**Rrp9 U3 small nucleolar RNA-interacting protein 2, Mus musculus [Q91WM3]**

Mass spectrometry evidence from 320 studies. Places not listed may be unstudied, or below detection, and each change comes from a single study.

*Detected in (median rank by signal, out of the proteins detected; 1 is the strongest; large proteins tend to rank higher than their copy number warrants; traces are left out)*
CGR8 cells [#570 of 6000 (1 study)]
naive CD4+ T cells [#500 of 3800 (3 studies, 360 to 1100)]
activated CD4+ T cells [#570 of 4600 (2 studies, 360 to 780)]
pluripotent stem cells [#700 of 7000 (1 study)]
MH22a cells [#740 of 6300 (1 study)]
gastruloids [#750 of 5000 (1 study)]
MIN6 cells [#980 of 8300 (1 study)]
BMA3.1A7 cells [#850 of 5500 (1 study)]
hepatoma cells [#1200 of 8600 (1 study)]
Neuro-2a cells [#1100 of 6900 (3 studies, 600 to 1200)]
N9 microglia [#1000 of 6300 (1 study)]
blood progenitor cells [#1200 of 8300 (1 study)]
Pfa1 embryonic fibroblasts [#600 of 1900 (1 study)]
activated B cells [#1300 of 7800 (2 studies, 870 to 1700)]
naive CD8+ T cells [#1000 of 4700 (2 studies)]
CD8+ T cells [#1200 of 6500 (14 studies, middle half 930 to 1500)]
spermatogonia [#1200 of 5900 (2 studies, 540 to 1800)]
embryonic stem cells [#1100 of 4900 (26 studies, middle half 760 to 1400)]
J774A.1 cells [#1200 of 5900 (1 study)]
BV-2 cells [#1300 of 6200 (3 studies, 1100 to 1800)]
retinal progenitor cells [#1200 of 4700 (1 study)]
Hepa 1-6 cells [#1300 of 6100 (2 studies, 1000 to 1600)]
cytotoxic T cells [#1400 of 6600 (5 studies, 1100 to 1600)]
embryo [#1300 of 5700 (1 study)]
induced regulatory T cells [#1100 of 3800 (1 study)]
MEF cells [#1300 of 5100 (1 study)]
immortalized bone marrow-derived macrophages [#1300 of 5100 (3 studies, 1200 to 1400)]
preCFU-E bone marrow progenitors [#1200 of 4400 (1 study)]
T cells [#1500 of 6100 (3 studies, 900 to 2000)]
Th17 cells [#1300 of 4600 (2 studies, 1200 to 1400)]
LLC cells [#1400 of 5500 (1 study)]
marginal zone B cells [#1400 of 4900 (1 study)]
splenic marginal zone B cells [#1400 of 4900 (1 study)]
CD4+ T cells [#1600 of 6600 (8 studies, middle half 1300 to 1900)]
NSC-34 cells [#1600 of 6300 (1 study)]
activated splenocytes [#1400 of 5000 (1 study)]
lineage-negative bone marrow cells [#1300 of 4000 (1 study)]
head [#1600 of 5800 (1 study)]
LM3 cells [#1600 of 5800 (1 study)]
IMG microglial cells [#1800 of 7700 (2 studies, 750 to 2900)]
lung tumor-derived cells [#880 of 1800 (1 study)]
B cells [#1600 of 6000 (3 studies, 1400 to 3700)]
RAW264.7 cells [#1500 of 5300 (3 studies, 1400 to 1500)]
Pfa1 cells [#1300 of 4100 (1 study)]
T-cell blasts [#1400 of 4100 (1 study)]
spleen B cells [#1700 of 5900 (2 studies, 1600 to 1700)]
muscle stem cells [#1700 of 5900 (2 studies, 1500 to 1800)]
blastocyst [#1500 of 4400 (3 studies, 1000 to 1900)]
anterior presomitic mesoderm [#1900 of 7500 (1 study)]
MutuDC cells [#1800 of 6400 (1 study)]
immortalized macrophages [#1600 of 4900 (1 study)]
kidney medullary cells [#1500 of 4200 (1 study)]
muscle satellite cells [#1200 of 2700 (1 study)]
primary myoblasts [#1600 of 5000 (2 studies, 810 to 2400)]
GT1-7 cells [#1500 of 4200 (1 study)]
preMegE bone marrow progenitors [#1500 of 4200 (1 study)]
inhibitory forebrain neurons [#1400 of 3800 (1 study)]
Hoxb8 progenitor cells [#1600 of 4800 (1 study)]
tenocytes [#1800 of 6200 (1 study)]
small cell lung cancer cells [#1800 of 5700 (1 study)]
lymph node T cells [#2000 of 7000 (1 study)]
somites [#2000 of 7500 (1 study)]
posterior presomitic mesoderm [#2000 of 7400 (1 study)]
mIMCD-3 cells [#1700 of 5100 (2 studies)]
Ba/F3 cells [#1700 of 4900 (3 studies, 1400 to 1900)]
Paneth cells (Mus musculus with Salmonella enterica) [#1600 of 4600 (1 study)]
Paneth cells [#1600 of 4600 (1 study)]
iKras PDAC cells [#1700 of 5100 (1 study)]
lung adenocarcinoma cells [#1800 of 5500 (1 study)]
kidney glomerulus [#2300 of 8800 (1 study)]
activated T cells [#1200 of 2300 (1 study)]
spermatocytes [#2100 of 7000 (1 study)]
embryonic fibroblasts [#1900 of 5300 (22 studies, middle half 1400 to 2600)]
Y1 cells [#1500 of 3400 (1 study)]
morula [#1700 of 4300 (2 studies, 1300 to 2100)]
Th2 cells [#2300 of 7200 (2 studies, 1300 to 3300)]
CLU177 cells [#1800 of 4100 (1 study)]
pancreatic cancer organoids [#2000 of 5100 (1 study)]
fibroblasts [#2200 of 6400 (2 studies, 1200 to 3200)]
quadriceps muscle [#1800 of 4000 (1 study)]
intestinal epithelial cells [#2400 of 7300 (1 study)]
splenic red pulp macrophages [#2300 of 6400 (1 study)]
glomerulus [#2200 of 6100 (3 studies, 2200 to 3600)]
NIH-3T3 cells [#2100 of 5300 (6 studies, 1300 to 2300)]
natural killer cells [#1900 of 4600 (2 studies, 1800 to 2100)]
neuroblastoma tumor [#2600 of 8200 (2 studies, 1200 to 4100)]
colon (Mus musculus with Citrobacter rodentium) [#2000 of 4700 (1 study)]
AML cells [#2200 of 5600 (1 study)]
C2C12 cells [#2300 of 6100 (2 studies, 2100 to 2500)]
back skin dermis [#1300 of 1900 (1 study)]
thymus [#2700 of 7900 (2 studies, 1600 to 3800)]
CT26 cells [#1400 of 2100 (1 study)]
intestinal organoids [#2200 of 5300 (2 studies, 1800 to 2700)]
cancer-associated fibroblasts [#2300 of 5500 (1 study)]
neural stem cells [#2000 of 4000 (3 studies, 1900 to 2400)]
pancreatic cancer cells [#2700 of 7100 (1 study)]
Hoxb8-FL cells [#1600 of 2600 (1 study)]
hematopoietic progenitor cells [#2600 of 6600 (1 study)]
jejunum [#2900 of 7600 (2 studies, 2800 to 3000)]
embryo head [#2900 of 7400 (1 study)]
E0771 cells [#2600 of 6000 (1 study)]
ovary [#2800 of 6900 (2 studies, 2700 to 2900)]
retina [#2600 of 6100 (5 studies, 1400 to 4900)]
microglia [#2800 of 6700 (6 studies, 730 to 4700)]
NCU10K cells [#2100 of 3600 (1 study)]
AML12 cells [#2200 of 4100 (3 studies, 2000 to 2400)]
forebrain excitatory neurons [#2400 of 4700 (1 study)]
spleen [#3100 of 7800 (8 studies, middle half 2700 to 3300)]
cortical neurons (Mus musculus with West Nile virus) [#2500 of 4800 (1 study)]
small intestine epithelium [#2400 of 4200 (2 studies, 2200 to 2600)]
pancreatic epithelial cells [#2700 of 5400 (1 study)]
bone marrow pro/pre-B cells [#2400 of 4200 (1 study)]
cortical astrocytes [#3000 of 6500 (1 study)]
preosteoclasts [#2800 of 5600 (1 study)]
colon [#3500 of 8800 (3 studies, 3400 to 3900)]
colon epithelium (Mus musculus with Citrobacter rodentium) [#3000 of 6300 (1 study)]
bEnd.3 cells [#2800 of 5600 (1 study)]
B16-F10 cells [#3300 of 7400 (1 study)]
osteoclasts [#2300 of 3400 (1 study)]
hepatocytes [#3300 of 7100 (2 studies, 2600 to 3900)]
late 2-cell embryo [#2800 of 5200 (2 studies, 2500 to 3100)]
lung fibroblasts [#3300 of 7100 (1 study)]
macrophages [#2900 of 5500 (2 studies, 2700 to 3100)]
large intestine [#3400 of 7300 (1 study)]
lung tumor [#2800 of 5000 (2 studies)]
γδT17 cells [#3100 of 6100 (1 study)]
bone marrow monocytes [#2600 of 4100 (1 study)]
paw skin [#3300 of 6900 (2 studies, 3000 to 3700)]
bone marrow-derived macrophages [#3200 of 6300 (5 studies, 2300 to 3800)]
cultured microglia [#3400 of 7000 (1 study)]
B16 cells [#3100 of 5600 (1 study)]
small intestine [#3200 of 6000 (2 studies, 2400 to 4000)]
cortical neurons [#3100 of 5800 (6 studies, 1300 to 5200)]
mast cells [#3400 of 6600 (1 study)]
stomach [#3600 of 7700 (3 studies, 2600 to 4100)]
ML-1 cells [#3500 of 7000 (1 study)]
testis [#3700 of 7800 (4 studies, 1800 to 4400)]
skeletal muscle [#3400 of 6500 (3 studies, 2500 to 4800)]
bone marrow inflammatory monocytes [#3500 of 6700 (1 study)]
round spermatids [#3600 of 7000 (1 study)]
cortical cultures (Mus musculus with Human alphaherpesvirus 1) [#2800 of 4100 (1 study)]
gastric epithelial cells [#2900 of 4400 (1 study)]
soleus muscle [#3000 of 4800 (1 study)]
cardiac outflow tract [#3500 of 6200 (1 study)]
primary neurons [#4200 of 9200 (1 study)]
spinal cord macrophages [#4000 of 8400 (1 study)]
peritoneal macrophages [#3600 of 6800 (1 study)]
pericytes [#3200 of 5000 (1 study)]
thoracic aorta [#4000 of 7900 (1 study)]
skin fibroblasts [#3400 of 5400 (1 study)]
peritoneal exudate cells [#3200 of 4700 (1 study)]
pancreas [#4000 of 7400 (2 studies, 3900 to 4100)]
heart [#3400 of 5300 (2 studies, 2600 to 4300)]
ileum [#3800 of 6100 (1 study)]
colon epithelial cells [#4000 of 6800 (3 studies, 1600 to 4400)]
liver [#4100 of 7000 (20 studies, middle half 3600 to 4300)]
gonadal adipose tissue [#4000 of 6400 (1 study)]
lung [#4300 of 7400 (8 studies, middle half 3600 to 4900)]
neocortex [#3600 of 5100 (1 study)]
glomeruli [#4900 of 9700 (1 study)]
podocytes [#4300 of 7400 (1 study)]
brain endothelial cells [#4000 of 6400 (2 studies, 3600 to 4400)]
kidney [#4400 of 7500 (4 studies, 1700 to 4800)]
kidney tubules [#4200 of 6600 (1 study)]
intestine [#5000 of 7800 (2 studies, 4700 to 5300)]
brain [#5300 of 8600 (4 studies, 4700 to 5500)]
forebrain [#5100 of 7600 (1 study)]
dorsal root ganglion [#5500 of 8800 (2 studies, 4300 to 6700)]

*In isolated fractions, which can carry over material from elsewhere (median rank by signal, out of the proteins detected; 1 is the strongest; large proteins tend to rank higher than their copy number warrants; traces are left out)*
pluripotent stem cells, chromatin [#200 of 5600 (1 study)]
embryonic stem cells, mitotic chromosomes [#280 of 3100 (1 study)]
embryonic stem cells, chromatin [#350 of 3500 (5 studies, 51 to 410)]
bone marrow-derived dendritic cells, phagosomes [#290 of 2300 (1 study)]
embryonic stem cells, nucleus [#490 of 4900 (2 studies, 440 to 540)]
leptotene/zygotene spermatocytes, chromatin [#290 of 1700 (1 study)]
embryonic stem cells, nuclear extract [#430 of 3200 (2 studies, 400 to 450)]
early differentiated embryonic stem cells, chromatin [#580 of 4200 (1 study)]
liver, pericentric heterochromatin [#420 of 2100 (1 study)]
epiblast stem cells, chromatin [#730 of 4000 (1 study)]
mesothelial cells, cytosol [#920 of 4200 (1 study)]
stem cells, chromatin [#1000 of 4300 (1 study)]
C2C12 cells, nucleus [#1300 of 5800 (1 study)]
mesothelial cells, membranes [#1400 of 6000 (1 study)]

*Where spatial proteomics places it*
nucleolus [liver]
nucleus, non-chromatin [E14TG2a cells]

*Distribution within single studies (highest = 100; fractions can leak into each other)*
blastocyst 100, morula 77, 8-cell embryo 72, 4-cell embryo 52, down to late 2-cell embryo 30
liver pericentric heterochromatin 100, liver nucleus 21, brain pericentric heterochromatin 5, brain nucleus 1
microglia 100, BV-2 cells 92, cultured microglia 25
liver 100, kidney 76, brain 57
small intestine 100, liver 68, large intestine 59, bone marrow 57, down to brain 29
paw skin 100, dorsal root ganglion 56, sciatic nerve 38
fractions of neural stem cells: nucleus 100, cytosol 26, whole 22

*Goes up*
primary B cells from mouse lymph nodes, activated in culture | LPS + IL-4 stimulation vs naive | 1.7× (n=3)
primary B cells from mouse lymph nodes | activated vs naive | 3.1× (n=3)
CD19+ B cells sorted from lymph nodes of adult C57BL/6 mice | LPS and IL-4 (24 h) vs naive | 2× (n=3)
B cells purified from lymph nodes of adult C57BL/6 mice | anti-CD40 + IL-4 (40 h) vs naive | 1.8× (n=3)
B cells purified from lymph nodes of adult C57BL/6 mice | anti-IgM + anti-CD40 (40 h) vs naive | 1.8× (n=3)
B cells purified from lymph nodes of adult C57BL/6 mice | anti-IgM + anti-CD40 + IL-4 (40 h) vs naive | 1.8× (n=3)
B cells purified from lymph nodes of adult C57BL/6 mice | anti-IgM + IL-4 (40 h) vs naive | 1.6× (n=3)
blastocysts from C57BL/6J female x PWK/PhJ male mice, cultured in vitro from 8-cell embryos vs full-grown oocytes of C57BL/6J female mice | blastocyst vs full-grown oocyte | quantified only in Blastocyst (n=2)
sorted CD45-intermediate B220-intermediate IgM-negative pro- and pre-B cell precursors from bone marrow of mice | leukemia with heterozygous mutant IL7R vs control pro/pre-B cells | 1.8× (n=3)
sorted CD45-intermediate B220-intermediate IgM-negative pro- and pre-B cell precursors from bone marrow of mice | leukemia with homozygous mutant IL7R vs control pro/pre-B cells | 1.9× (n=3)
primary CD4+ T cells from mice transduced with an empty vector | CD3/CD28 activation for 24 h vs non-stimulated, empty vector | 1.6× (n=4)
primary CD4+ T cells from mice transduced with an empty vector | CD3/CD28 activation for 48 h vs non-stimulated, empty vector | 1.6× (n=4)
activated CD8+ T cells from mice | NAE1 knockout vs wild type | 1.7× (n=4)
EpCAM+ colonic epithelial cells sorted from distal colon of C57BL/6 mice | wild-type C. rodentium-attached cells (6 dpi) vs uninfected | 1.6× (n=3)
EpCAM+ colonic epithelial cells sorted from distal colon of C57BL/6 mice | CRM12 C. rodentium-attached cells (6 dpi) vs uninfected | 1.7× (n=3)
mouse embryonic fibroblasts and early iPSC colonies during reprogramming with Yamanaka factors | CYLD-deficient vs wild-type, day 4 of reprogramming | 1.7× (n=3)
mouse embryonic fibroblasts and early iPSC colonies during reprogramming with Yamanaka factors | day 3 vs day 0 of reprogramming, wild-type | 1.6× (n=3)
mouse embryonic fibroblasts and early iPSC colonies during reprogramming with Yamanaka factors | day 3 vs day 0 of reprogramming, CYLD-deficient | 1.6× (n=3)
intestinal epithelial cells isolated from the colon of mice | wild-type Citrobacter rodentium infection vs uninfected | 1.8× (n=2)
liver of mice | liver-specific Lonp1 knockout vs wild type | 2.1× (n=3)
mouse MBEC4 brain microvascular endothelial cells | low arginine vs normal arginine medium, both with DMSO | 1.5× (n=3)
mouse MBEC4 brain microvascular endothelial cells | low arginine vs normal arginine medium, both with GCN2iB | 1.6× (n=3)
mouse embryonic fibroblast (MEF) cells | osmotic stress (sucrose 450 mosm/L, 24 h) vs control medium, both mock transfected | 1.6× (n=5)
mouse embryonic fibroblast (MEF) cells | osmotic stress (sucrose 450 mosm/L, 24 h) vs control medium, both Bpgm knockdown | 1.6× (n=5)
mouse NIH-3T3 fibroblasts | valinomycin vs vehicle | 4.5× (n=3)
mouse NIH-3T3 fibroblasts | valinomycin with oleic acid vs valinomycin alone | 2.3× (n=3)

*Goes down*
small extracellular vesicles from mouse brain endothelial cells | 1 µM angiotensin II vs control | 1.6× (n=3)
CD8 T cells sorted from lymph nodes of P14 TCR-transgenic mice after in vitro peptide stimulation | PD184352 (2 uM) vs no inhibitor, both GP33-stimulated for 24 h | 1.7× (n=3)
EpCAM+ colonic epithelial cells sorted from distal colon of C57BL/6 mice | C. rodentium-attached vs non-attached cells, wild-type infection at 6 dpi | 2× (n=3)
EpCAM+ colonic epithelial cells sorted from distal colon of C57BL/6 mice | C. rodentium-attached vs non-attached cells, CRM12 infection at 6 dpi | 1.4× (n=3)
cultured dorsal root ganglion explants of adult wild-type mice | oxaliplatin (50 uM, 48 h) vs vehicle | 1.8× (n=4)
cultured dorsal root ganglion explants of adult wild-type mice | oxaliplatin (25 uM, 48 h) vs vehicle | 1.7× (n=4)
mouse embryonic stem cell-derived gastruloids | 96 h vs 0 h | 1.5× (n=3)
mouse embryonic stem cell-derived gastruloids | 120 h vs 0 h | 1.5× (n=3)
mini-gut organoids grown from mouse Lgr5+ intestinal stem cells in Matrigel | differentiated enterocyte-like state (Wnt inhibition with IWP-2) vs crypt-like state (Wnt stimulation with CHIR99021) | 3× (n=3)
mini-gut organoids grown in Matrigel from mouse Lgr5+ intestinal stem cells | differentiated (Wnt inhibition, IWP-2) vs crypt-like (Wnt stimulation, CHIR99021) | 2.9× (n=3)
kidney of C57BL/6J mice | 4 weeks vs 1 week of age | 1.9× (n=10)
whole lenses of postnatal day 1 C57BL/6J mice vs whole lenses of embryonic day 15.5 C57BL/6J mice | postnatal day 1 vs embryonic day 15.5, wild type | 1.6× (n=3)
oocytes isolated from mouse ovaries | postnatal day 5 vs day 2 | 2.3× (n=6)

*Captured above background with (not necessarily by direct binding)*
mitotic lysate pellet of metaphase-arrested mouse E14Tg2a embryonic stem cells | flow-sorted mitotic chromosomes vs mitotic lysate pellet | 4.3× (n=3)
anti-FLAG pull-downs from Eif4a2-knockout mouse embryonic stem cells | FLAG-Eif4a2 isoform 1 pull-down vs empty FLAG vector | 22× (n=3)
antibody-guided proximity-labeling pull-downs from mouse RAW264.7 macrophage cells | SSBP1 antibody vs PABPC1 antibody | 2.5× (n=3)

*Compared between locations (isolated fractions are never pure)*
fractions of E14 mouse embryonic stem cells | nuclear extract vs cytosolic fraction | 4.4× higher (n=2)
Mus musculus | kidney vs brain | 1.3× higher (n=2)
Mus musculus nuclear extract | kidney vs liver, ZT4 | 1.5× lower (n=3)
Mus musculus nuclear extract | kidney vs liver, ZT7 | 1.9× lower (n=3)
Mus musculus | Lgr5-high cells vs Lgr5-low cells | 1.5× higher (n=12)
Mus musculus | liver vs brain | 1.7× higher (n=2)
Mus musculus nuclear extract | lung vs liver, ZT7 | 2.4× lower (n=3)
mouse neural stem cells | nucleus vs whole cell input | 4.5× higher (n=4)
mouse neural stem cells | nucleus vs cytosol | 3.8× higher (n=4)
Mus musculus | outer nuclear layer vs photoreceptor segments, in control mice | 2.3× lower (n=6)
Mus musculus T-cell blasts | TIS vs parental cell lysate | 12× lower (n=3)
Mus musculus T-cell blasts | exosomes vs parental cell lysate | 8.6× lower (n=3)

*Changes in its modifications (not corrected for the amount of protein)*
S475 phosphorylation (Q91WM3): hippocampus of adult male C57BL/6N mice | pilocarpine-induced status epilepticus vs mock treatment, both 4 h after, diazepam given to both | 1.3× higher (n=4)
S51 phosphorylation (Q91WM3): mouse Ba/F3 pro-B cells expressing JAK2 | JAK2 V617F vs wild-type JAK2, both untreated | 1.6× higher (n=4)
S51 phosphorylation (Q91WM3): mouse Ba/F3 pro-B cells expressing JAK2 | EPO vs untreated, wild-type JAK2 | 2× higher (n=4)
S51 phosphorylation (Q91WM3): mouse Ba/F3 pro-B cells expressing JAK2 V617F | Ybx1 shRNA knockdown vs non-targeting shRNA | 1.6× higher (n=4)
S51 phosphorylation (Q91WM3): ULK1/ULK2 double knockout mouse embryonic fibroblasts | HBSS starvation (1 h) vs fed DMEM, in ULK1-re-expressing cells | 1.9× lower (n=5)
S53 phosphorylation (Q91WM3): mouse Ba/F3 pro-B cells expressing JAK2 | JAK2 V617F vs wild-type JAK2, both untreated | 1.5× higher (n=4)
S53 phosphorylation (Q91WM3): mouse Ba/F3 pro-B cells expressing JAK2 | EPO vs untreated, wild-type JAK2 | 2× higher (n=4)
S53 phosphorylation (Q91WM3): mouse Ba/F3 pro-B cells expressing JAK2 V617F | Ybx1 shRNA knockdown vs non-targeting shRNA | 1.7× higher (n=4)